# ba2, Hemoglobin subunit beta-2, Danio rerio

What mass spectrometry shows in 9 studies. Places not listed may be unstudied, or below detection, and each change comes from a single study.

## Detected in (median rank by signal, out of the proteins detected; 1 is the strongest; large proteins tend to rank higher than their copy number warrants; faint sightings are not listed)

* gut — #1 of 480 (1 study)
* heart ventricle — #4 of 440 (1 study)
* tectum and habenula — #6 of 720 (1 study)
* telencephalon — #8 of 700 (1 study)
* medulla oblongata — #9 of 580 (1 study)
* heart atrium — #19 of 830 (1 study)
* brain — #21 of 800 (1 study)
* heart — #31 of 1200 (1 study)
* eye — #220 of 560 (1 study)

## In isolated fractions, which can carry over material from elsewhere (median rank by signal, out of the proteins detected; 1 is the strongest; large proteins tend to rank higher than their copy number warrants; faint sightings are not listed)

* heart ventricle, half-decellularized extracellular matrix — #20 of 370 (1 study)
* heart ventricle, decellularized extracellular matrix — #40 of 360 (1 study)
* skeletal muscle, mitochondria — #130 of 1100 (1 study)
* brain, myelin — #120 of 480 (1 study)

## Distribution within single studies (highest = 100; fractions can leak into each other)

* fractions of heart ventricle: whole 100, half-decellularized extracellular matrix 18, decellularized extracellular matrix 10